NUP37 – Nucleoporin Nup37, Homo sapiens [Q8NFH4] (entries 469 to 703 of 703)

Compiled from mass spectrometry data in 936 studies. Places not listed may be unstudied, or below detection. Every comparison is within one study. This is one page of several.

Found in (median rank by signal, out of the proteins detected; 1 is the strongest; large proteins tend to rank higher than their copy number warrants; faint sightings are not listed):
- bile duct [rank 2600 of 4600 (1 study)]
- iPSC-derived microglia [rank 3100 of 6700 (2 studies, 2200 to 4000)]
- induced regulatory T cells [rank 2200 of 3500 (1 study)]
- diffuse intrinsic pontine glioma cells [rank 2200 of 3300 (1 study)]
- HCC1937 cells [rank 2400 of 4100 (1 study)]
- H226 cells [rank 2100 of 3100 (1 study)]
- aortic endothelial cells [rank 3600 of 8600 (1 study)]
- HPB-ALL cells [rank 2200 of 3200 (1 study)]
- astrocytes (Homo sapiens with Human immunodeficiency virus 1 with Severe acute respiratory syndrome coronavirus 2) [rank 2900 of 5600 (1 study)]
- iPSC-derived podocytes [rank 2300 of 3400 (1 study)]
- tumor [rank 3100 of 6200 (1 study)]
- nasal epithelium ALI culture [rank 2500 of 4300 (1 study)]
- cholangiocytes [rank 3400 of 7500 (1 study)]
- nasal epithelium ALI culture (Homo sapiens with Severe acute respiratory syndrome coronavirus 2) [rank 2600 of 4300 (1 study)]
- foreskin fibroblasts [rank 3300 of 7200 (1 study)]
- peripheral blood mononuclear cells [rank 3100 of 6100 (4 studies, 1300 to 3500)]
- KGN cells [rank 2700 of 4600 (2 studies, 2300 to 3100)]
- hESC-derived organoids [rank 3400 of 7200 (1 study)]
- colon [rank 3000 of 5800 (2 studies, 2500 to 3600)]
- pericytes [rank 3200 of 6500 (1 study)]
- astrocytes (Homo sapiens with Severe acute respiratory syndrome coronavirus 2) [rank 3000 of 5600 (1 study)]
- cardiac fibroblasts [rank 2500 of 3900 (1 study)]
- skin [rank 2900 of 5200 (3 studies, 2400 to 3100)]
- intermediate monocytes [rank 2600 of 4100 (1 study)]
- MKL-1 cells (Homo sapiens with Merkel cell polyomavirus) [rank 2500 of 3900 (1 study)]
- renal proximal tubular epithelial cells (Homo sapiens with BK polyomavirus) [rank 3500 of 7500 (1 study)]
- COR-L24 cells [rank 3700 of 8500 (1 study)]
- cardiac organoids [rank 2900 of 5200 (2 studies, 2300 to 3500)]
- cortical organoids [rank 2800 of 4900 (4 studies, 2200 to 3400)]
- lung tumor [rank 3300 of 6600 (3 studies, 2400 to 4400)]
- exocrine pancreas [rank 3100 of 5800 (2 studies, 2600 to 3600)]
- LOUCY cells [rank 2400 of 3600 (1 study)]
- NCI-H929 cells [rank 3700 of 8500 (1 study)]
- pluripotent stem cell-derived neurons [rank 2600 of 4100 (1 study)]
- cardiac endothelial cells [rank 3700 of 8400 (1 study)]
- HCT-15 cells [rank 3100 of 5900 (2 studies, 2500 to 3800)]
- liver endothelial cells [rank 3800 of 8400 (1 study)]
- kidney endothelial cells [rank 3800 of 8500 (1 study)]
- bronchial epithelial cells [rank 2800 of 4600 (2 studies, 2000 to 3500)]
- induced neurons [rank 3400 of 6800 (4 studies, 1900 to 3500)]
- renal proximal tubular epithelial cells [rank 3600 of 7500 (1 study)]
- VCaP cells [rank 3300 of 6300 (2 studies, 2700 to 3800)]
- HepAD38 cells [rank 2700 of 4400 (1 study)]
- blood neutrophils [rank 2800 of 4400 (4 studies, 2200 to 3000)]
- MRC-5 cells (Homo sapiens with Simian adenovirus Y25 with Severe acute respiratory syndrome coronavirus 2) [rank 3200 of 5900 (1 study)]
- JJN-3 cells [rank 3800 of 8400 (1 study)]
- lung endothelial cells [rank 3800 of 8500 (1 study)]
- epidermis of skin equivalent [rank 2500 of 3700 (1 study)]
- MEG-01 cells [rank 3600 of 7300 (2 studies, 2600 to 4500)]
- colorectal adenoma [rank 3300 of 6300 (2 studies, 3100 to 3600)]
- valve interstitial cells [rank 3700 of 7600 (1 study)]
- metastatic pancreatic ductal adenocarcinoma tumor [rank 3500 of 7000 (1 study)]
- adrenal gland [rank 3500 of 6900 (2 studies, 3000 to 4000)]
- nasal mucosa [rank 2700 of 4000 (1 study)]
- pancreatic islets [rank 3600 of 6900 (1 study)]
- breast [rank 3300 of 5900 (1 study)]
- monocyte-derived macrophages [rank 3300 of 5800 (4 studies, 2300 to 3500)]
- synovial membrane [rank 3600 of 7000 (1 study)]
- hepatic stellate cells [rank 3400 of 6400 (1 study)]
- iPSC-derived macrophages [rank 3700 of 7200 (2 studies, 3100 to 4200)]
- dental pulp stem cells [rank 2800 of 4400 (1 study)]
- pericytes (Homo sapiens with Human immunodeficiency virus 1 with Severe acute respiratory syndrome coronavirus 2) [rank 3500 of 6500 (1 study)]
- thoracic aorta [rank 3600 of 6800 (1 study)]
- bone marrow mesenchymal stromal cells [rank 3000 of 4800 (2 studies, 2100 to 3900)]
- cultured adipocytes [rank 3400 of 6000 (1 study)]
- Burkitt lymphoma tumor [rank 3000 of 4900 (1 study)]
- TT cells [rank 3900 of 8100 (1 study)]
- pericytes (Homo sapiens with Severe acute respiratory syndrome coronavirus 2) [rank 3500 of 6500 (1 study)]
- colon mucosa [rank 3100 of 4900 (1 study)]
- tonsil [rank 3100 of 5000 (1 study)]
- breast tumor [rank 3100 of 4900 (3 studies, 2400 to 3600)]
- jejunal mucosa [rank 3500 of 6400 (1 study)]
- ovarian carcinoma [rank 2900 of 4400 (1 study)]
- liver [rank 3300 of 5400 (4 studies, 2100 to 4100)]
- transplanted colon organoids [rank 3000 of 4700 (1 study)]
- bronchial epithelial cells (Homo sapiens with Severe acute respiratory syndrome-related coronavirus) [rank 3300 of 5400 (1 study)]
- articular chondrocytes [rank 3800 of 7200 (1 study)]
- blood outgrowth endothelial cells [rank 4100 of 8300 (1 study)]
- KM12L4a cells [rank 3400 of 5600 (1 study)]
- white matter [rank 3800 of 6900 (1 study)]
- RCC4 cells [rank 3600 of 6300 (1 study)]
- enteroids [rank 3700 of 6300 (1 study)]
- iPSC-derived astrocytes (Homo sapiens with JC polyomavirus) [rank 4000 of 7600 (1 study)]
- VL-17A cells [rank 3600 of 6100 (1 study)]
- bronchial epithelial cells (Homo sapiens with Severe acute respiratory syndrome coronavirus 2) [rank 3400 of 5400 (1 study)]
- HFFF-TERT fibroblasts (Homo sapiens with human cytomegalovirus) [rank 3600 of 5800 (1 study)]
- CD34+ hematopoietic stem/progenitor cells [rank 3900 of 7000 (1 study)]
- pelvis [rank 3500 of 5400 (1 study)]
- differentiated neural progenitor cells [rank 3600 of 5900 (1 study)]
- intestinal organoid monolayers (Homo sapiens with microbial community) [rank 3800 of 6300 (1 study)]
- proximal tubular epithelial cells [rank 3800 of 6400 (1 study)]
- endothelial colony forming cells [rank 4300 of 8300 (1 study)]
- midbrain organoids [rank 3800 of 6300 (1 study)]
- mesenchymal stem cells [rank 4000 of 6900 (2 studies, 3800 to 4300)]
- vertebra [rank 3700 of 5700 (1 study)]
- brain [rank 3900 of 6300 (1 study)]
- hepatocytes [rank 3600 of 5200 (1 study)]
- head and neck squamous cell carcinoma tumor [rank 4800 of 9200 (1 study)]
- anterior lens capsule [rank 3800 of 5500 (1 study)]
- myocardium [rank 4000 of 6000 (1 study)]
- synovial fibroblasts [rank 4000 of 6000 (1 study)]
- colon goblet cells [rank 4300 of 6800 (1 study)]
- germinal vesicle oocytes [rank 4100 of 6000 (1 study)]
- jejunal enterocytes [rank 4200 of 6200 (1 study)]
- K029A cells [rank 4400 of 6600 (1 study)]
- SEM cells [rank 5000 of 8100 (1 study)]
- RC-K8 cells [rank 4900 of 7800 (1 study)]
- HFFF2 cells (Homo sapiens with Human betaherpesvirus 5) [rank 4600 of 6800 (1 study)]
- prefrontal cortex [rank 5700 of 8500 (1 study)]

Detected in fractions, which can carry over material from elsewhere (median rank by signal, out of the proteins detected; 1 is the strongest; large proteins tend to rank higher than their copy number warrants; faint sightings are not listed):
- foreskin fibroblasts, nucleus [rank 660 of 4500 (1 study)]
- HEK293 cells, chromatin [rank 670 of 4500 (1 study)]
- HEK293F cells, nucleus [rank 740 of 5100 (1 study)]
- U2OS cells, chromatin [rank 820 of 4400 (2 studies, 420 to 1200)]
- HEK293F cells, sucrose cushion pellet [rank 580 of 2000 (1 study)]
- HEK293 cells, Sarkosyl-soluble fraction [rank 780 of 3300 (1 study)]
- Huh7 cells, nucleus [rank 980 of 4200 (1 study)]
- SU-DHL-5 cells, chromatin [rank 910 of 3400 (1 study)]
- HCT116 cells, nucleus [rank 970 of 3700 (2 studies, 730 to 1200)]
- BEAS-2B cells, nucleus [rank 970 of 3600 (1 study)]
- RPE1 cells, chromatin [rank 1200 of 4600 (1 study)]
- SW480 cells, culture medium [rank 1300 of 5100 (1 study)]
- LS1034 cells, culture medium [rank 1400 of 5700 (1 study)]
- iPSC-derived cardiac fibroblast matrix, decellularized extracellular matrix [rank 1500 of 5700 (1 study)]
- K562 cells, NP-40-soluble fraction [rank 1500 of 5400 (1 study)]
- engineered vascular tissue, ECM-enriched extract (guanidine) [rank 1900 of 7800 (1 study)]
- naive pluripotent stem cells, chromatin [rank 1700 of 5600 (1 study)]
- IMR-90 cells, insoluble fraction [rank 1900 of 7300 (1 study)]
- glioblastoma cells, mitochondria-associated membranes [rank 2100 of 7500 (1 study)]

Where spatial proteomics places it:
- nucleus [U2OS cells, SGBS preadipocytes]
- chromatin [A549 cells]

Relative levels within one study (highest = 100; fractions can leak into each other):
- bone cancer cell lines 100, autonomic ganglia cancer cell lines 89, endometrium cancer cell lines 86, upper aerodigestive tract cancer cell lines 85, down to thyroid cancer cells 51
- KYSE-270 cells 100, SU.86.86 cells 69, COR-L24 cells 48, TT cells 42
- induced pluripotent stem cells 100, iPSC-derived endothelial cells 48, HUVEC 41
- HCT116 cells 100, RPE1 cells 94, HEK293T cells 87, U2OS cells 54
- HuH-6 cells 100, HLE cells 93, Hep3B cells 80, HLF cells 78, down to SNU-387 cells 50
- BLM cells 100, A431 cells 90, LPS141 cells 70, K562 cells 69, down to MCF7 cells 44
- Panc 10.05 cells 100, SW1990 cells 95, PANC-1 cells 57, HPAC cells 56, down to MIA PaCa-2 cells 52

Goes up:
- colon tissue from colorectal cancer patients | colorectal cancer tumor vs adjacent normal tissue | 1.7× (n=45)
- colorectal adenocarcinoma tissue of colorectal cancer patients vs colonic mucosa of colorectal cancer patients | colorectal adenocarcinoma vs matched benign colonic mucosa | 1.6× (n=15)
- human HEK293T cells | MG132 vs DMSO in complete medium | 1.7× (n=4)
- human HEK293T cells | MG132 vs DMSO in cysteine-free medium | 2× (n=4)
- human HMC3 microglial cells | narciclasine (24 h) vs DMSO | 1.6× (n=3)
- human HMC3 microglial cells | Torin2 (24 h) vs DMSO | 1.6× (n=3)
- human induced pluripotent stem cells 201B7 vs human dermal fibroblasts HDF1388 in culture | iPSC 201B7 vs parental dermal fibroblasts | 1.6× (n=3)
- liver tissue from patients with hepatocellular carcinoma | hepatocellular carcinoma tumor vs adjacent non-tumor tissue | 1.9× (n=124)
- primary non-small cell lung tumours from patients | squamous cell carcinoma vs adenocarcinoma | 2.5× (n=24)
- full-thickness skin biopsies from leg wounds of healthy older adults | 2 days after wounding vs 1 day after wounding | 1.5× (n=14)
- full-thickness skin biopsies from leg wounds of healthy older adults | 7 days after wounding vs 1 day after wounding | 1.4× (n=14)
- undifferentiated human THP-1 monocytic cells | 20 nm ammonium gold nanoparticles (15 µg/mL, 24 h) vs untreated | 1.5× (n=3)
- PMA-differentiated human THP-1 macrophages | MVA infection (12 h) vs mock-infected (12 h) | 1.3× (n=2)
- PMA-differentiated human THP-1 macrophages | MVA infection with cytosine arabinoside (12 h) vs mock-infected (12 h) | 1.3× (n=2)

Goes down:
- human ASC/TERT1 adipose-derived mesenchymal stem cells carrying a control shRNA vector | osteogenic induction for 14 days vs growth medium (day 0), control shRNA cells | 1.8× (n=3)
- chromatin fraction of human BLaER1 cells | 24 h after induction vs uninduced, both DMSO vehicle | 1.6× (n=3)
- human cerebral organoids derived from stem cells | day 25 vs day 0 of differentiation | 1.5× (n=4)
- human cerebral organoids derived from stem cells | day 43 vs day 0 of differentiation | 2.2× (n=4)
- human cerebral organoids derived from stem cells | day 70 vs day 0 of differentiation | 3× (n=4)
- human cerebral organoids derived from stem cells | day 120 vs day 0 of differentiation | 2.8× (n=4)
- human cultured cell line | 17-AAG vs DMSO, in CHIP knockout cells | 1.8× (n=3)
- human HEK293T cells | DMAC1 knockout vs wild type | 1.6× (n=3)
- human induced pluripotent stem cells undergoing hepatogenic differentiation | day 12 of hepatogenic differentiation vs day 0 undifferentiated | 2.3× (n=4)
- human induced pluripotent stem cells undergoing hepatogenic differentiation | day 12 of HC3X differentiation vs day 0 undifferentiated | 3× (n=4)
- human induced pluripotent stem cells undergoing hepatogenic differentiation | day 20 of HC3X differentiation vs day 0 undifferentiated | 3.2× (n=4)
- human HT-1080 fibrosarcoma cells | miR-940 overexpression vs control pre-miR transfection | 1.6× (n=4)
- human hTERT RPE-1 retinal pigment epithelial cells | ionizing radiation-induced senescence vs proliferating cells | 2.8× (n=4)
- proliferative early-passage human IMR90 lung fibroblasts | Inflachromene (5 days) vs untreated | 1.5× (n=3)
- proliferative early-passage human IMR90 lung fibroblasts | DMAG-17 (3 days) vs untreated | 2.3× (n=3)
- induced hepatocytes differentiated from human iPSCs in culture vs human induced pluripotent stem cells | induced hepatocytes vs iPSCs, both control | 1.7× (n=5)
- human hiPSC-derived Ngn2-induced neurons vs human hiPSCs | Ngn2-induced neurons (18 days) vs hiPSCs | 3.3× (n=2)
- H9 human embryonic stem cells differentiating into induced neurons by NGN2 induction | day 1 vs day 0 of neuronal differentiation | 1.3× (n=2)
- H9 human embryonic stem cells differentiating into induced neurons by NGN2 induction | day 2 vs day 0 of neuronal differentiation | 1.4× (n=2)
- H9 human embryonic stem cells differentiating into induced neurons by NGN2 induction | day 4 vs day 0 of neuronal differentiation | 1.6× (n=2)
- H9 human embryonic stem cells differentiating into induced neurons by NGN2 induction | day 6 vs day 0 of neuronal differentiation | 1.7× (n=2); this study has 3 more such comparisons
- human iPSC-derived NGN2-induced glial-free excitatory neurons (igNeurons) differentiated from iPSCs | 9 days of differentiation vs undifferentiated iPSCs | 3.6× (n=3)
- human iPSC-derived NGN2-induced glial-free excitatory neurons (igNeurons) differentiated from iPSCs | day 40 neurons vs undifferentiated iPSCs | 18× (n=3)
- human iPSC-derived cells carrying doxycycline-inducible NGN2, cultured feeder-free | day 7 of neuronal induction vs undifferentiated iPSCs | 2.5× (n=3)
- human iPSC-derived cells carrying doxycycline-inducible NGN2, cultured feeder-free | day 14 of neuronal induction vs undifferentiated iPSCs | 3× (n=3)
- human iPSC-derived cardiomyocytes | day 60 vs day 5 of maturation, wild type | 5.7× (n=3)
- human iPSC-derived cardiomyocytes | day 60 vs day 5 of maturation, cTnC D65A mutant | 5.2× (n=3)
- human iPSC-derived endothelial cells vs human induced pluripotent stem cells | iPSC-derived endothelial cells (day 21) vs undifferentiated iPSCs | 2× (n=3)
- human induced pluripotent stem cells differentiated into keratinocytes in culture | day 17 of differentiation vs day 0 | 1.5× (n=5)
- human KOLF2.1J iPSCs differentiated into neurons in culture | day 10 of neuronal differentiation vs undifferentiated iPSCs | 2.1× (n=5)
- human KOLF2.1J iPSCs differentiated into neurons in culture | day 14 of neuronal differentiation vs undifferentiated iPSCs | 2.2× (n=5)
- human KOLF2.1J iPSCs differentiated into neurons in culture | day 21 of neuronal differentiation vs undifferentiated iPSCs | 2.6× (n=5)
- human KOLF2.1J iPSCs differentiated into neurons in culture | day 28 of neuronal differentiation vs undifferentiated iPSCs | 3.7× (n=5)
- human Ff-I01 iPSCs differentiated into hepatocyte-like cells in 2D culture | day 11 of differentiation vs day 0 iPSCs | 1.4× (n=3)
- human Ff-I01 iPSCs differentiated into hepatocyte-like cells in 2D culture | day 13 of differentiation vs day 0 iPSCs | 1.5× (n=3)
- human Ff-I01 iPSCs differentiated into hepatocyte-like cells in 2D culture | day 17 of differentiation vs day 0 iPSCs | 1.5× (n=2)
- human Ff-I01 iPSCs differentiated into hepatocyte-like cells in 2D culture | day 21 of differentiation vs day 0 iPSCs | 2.1× (n=3)
- human jejunal enteroids derived from adult stem cells | apical-out suspension culture vs Matrigel culture, both in differentiation medium for 6 days | 3.9× (n=4)
- lysosomes isolated by Lyso-IP from human K562 CRISPRi cells (total lysosomal extract) | MYLIP knockdown vs non-targeting control | 1.4× (n=3)
- kidney organoids differentiated from human induced pluripotent stem cells | day 34 vs day 22 of differentiation | 1.6× (n=3)
- immortalized human KM155C25 skeletal muscle satellite cells | differentiation day 4 (96 h) vs proliferating myoblasts (day -1) | 1.3× (n=3)
- human LUHMES cells differentiated towards neurons in culture | day 15 of differentiation vs day 0, wild type | 2.6× (n=3)
- human MDA-MB-231 triple-negative breast cancer cells | cisplatin-resistant vs cisplatin-sensitive | 1.7× (n=3)
- human MDA-MB-231 breast cancer cells | palbociclib (7 days) vs DMSO, in serum-containing medium | 2× (n=2)
- human MDA-MB-231 breast cancer cells | palbociclib (7 days) vs DMSO, serum-free medium for the last 24 h | 1.7× (n=3)
- serum-free culture medium of human MDA-MB-231 breast cancer cells | palbociclib (7 days) vs DMSO | 1.4× (n=3)
- human MO3.13 oligodendroglial cell line | PMA (96 h) vs untreated | 1.5× (n=3)
- monocyte-derived myeloid cells from healthy human blood donors | CAF-induced MDSC vs immature dendritic cells | 2.2× (n=3)
- primary human myotubes differentiated in culture from skeletal muscle myoblasts in serum-free medium | day 10 vs day 1 of differentiation, with IGF1 | 1.7× (n=4)
- human ReNcell neural stem cells differentiated into neurons | day 8 vs day 0 of neuronal induction, 2D culture | 1.6× (n=2)
- human ReNcell neural stem cells differentiated into neurons | day 18 vs day 0 of neuronal induction, 2D culture | 1.8× (n=2)
- human ReNcell neural stem cells differentiated into neurons | day 8 vs day 0 of neuronal induction, 3D culture | 1.4× (n=2)
- human ReNcell neural stem cells differentiated into neurons | day 18 vs day 0 of neuronal induction, 3D culture | 1.7× (n=2)
- human RPE1 cells arrested in G1 with palbociclib | palbociclib 6 days vs 2 days | 1.5× (n=3)
- human SH-SY5Y neuroblastoma cells | differentiated vs undifferentiated, wild type | 2× (n=3)
- human SKOV3-IP1 ovarian cancer cells | 500 nM decitabine vs untreated | 2× (n=3)
- human THP-1 cells | Semliki Forest virus infection vs mock | 1.5× (n=4)
- human U251 glioblastoma cells under continuous temozolomide treatment | temozolomide for 6 days vs untreated | 3.3× (n=5)
- human WI-38 fibroblast cells | aging vs control | 1.8×

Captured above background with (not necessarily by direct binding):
- BioID proximity-labeling pull-downs from human Flp-In T-REx 293 cells | BirA-ADAR1 p150 EAA mutant vs BirA-GFP, both interferon alpha 2a treated | quantified only in p150 EAA IFN (n=3)
- pull-downs from the nuclear fraction of DSP-crosslinked human HEK293-F cells | anti-CCT3 IP vs mock IgG IP, nuclear fraction | quantified only in nucleus CCT3 (n=4)
- anti-FLAG pull-downs from human HEK293T cells | FLAG-Nup50 (aa 1-120) pull-down vs empty vector | quantified only in FLAG-Nup50 1-120 (n=3)
- streptavidin pull-downs of biotinylated proteins from human HEK-293T cells transduced with lentiviral constructs | TurboID::SQSTM1 pull-down vs TurboID alone | 3.5× (n=4)
- anti-HA pull-downs from FBXO31-knockout human HEK293T cells expressing HA-FBXO31(ΔF-box, D334N) vs FBXO31-knockout human HEK293T cells without HA-tagged bait, anti-HA pull-downs | HA-FBXO31(ΔF-box, D334N) pull-down vs no-bait control, untreated cells | quantified only in D334N IP (n=3)
- RIME pull-downs from human LNCaP prostate cancer cells | ARNTL pull-down vs IgG, cells in FBS | 2.7× (n=4)
- RIME pull-downs from human LNCaP prostate cancer cells | ARNTL pull-down vs IgG, cells treated with enzalutamide for 48 h | 2.6× (n=4)
- biotin-azide Neutravidin pull-downs of photo-crosslinked probe-labelled proteins from human SJSA-1 cells | OB-b3 probe (1 µM) vs null probe (20 µM) | 2.7× (n=4)
- biotin-azide Neutravidin pull-downs of photo-crosslinked probe-labelled proteins from human SJSA-1 cells | OP-1 probe (10 µM) vs null probe (20 µM) | 2.7× (n=4)
- biotin-azide Neutravidin pull-downs of photo-crosslinked probe-labelled proteins from human SJSA-1 cells | PP-2 probe (5 µM) vs null probe (20 µM) | 2.5× (n=4)

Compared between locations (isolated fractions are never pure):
- Homo sapiens | blood outgrowth endothelial cells vs umbilical vein endothelial cells, both untreated | 1.6× lower (n=3)
- Homo sapiens CD4+ T cells | nucleus vs cytosol, resting cells | 4× higher (n=3)
- cortical brain tissue of healthy adult humans | isolated cerebral vessels vs bulk cortical tissue | 4.6× higher (n=4)
- Homo sapiens cultured cells | nucleus vs cytoplasm in mock-infected cells | 10× higher (n=4)
- Homo sapiens | fibroblasts vs embryonic stem cells | 1.7× lower (n=3)
- Homo sapiens | fibroblasts vs iPSCs | 1.4× lower (n=3)
- Homo sapiens foreskin fibroblasts | nuclear vs cytoplasmic fraction, mock-infected | 10× higher (n=3)
- Homo sapiens HEK293F cells | nuclear fraction vs cytoplasmic fraction | 5.3× higher (n=4)
- human HEK293T cells expressing cleavable epitope-tagged SEC61b | microsomes vs cell lysate | 1.6× lower (n=3)
- Homo sapiens | HUVECs vs iPSCs | 2.4× lower (n=3)
- Homo sapiens iPSC-derived cortical neurons | neurites vs somata, wild-type ZNF804A | 2.7× lower (n=5)
- extracellular vesicles from conditioned medium of human Jurkat cells | 100,000 g pellet vs 10,000 g pellet | 1.9× lower (n=3)
- Homo sapiens | hSYN1::dTomato+ neurons vs SOX2::EGFP+ progenitors at day 40 | 1.5× lower (n=3)
- Homo sapiens | SCC-25 cells vs HSC-6 cells | 1.9× lower (n=3)

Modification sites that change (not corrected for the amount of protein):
- K186 acetylation (Q8NFH4): human HAP1 cells | MS-275 (3 µM, 24 h) vs untreated | 1.3× higher (n=3)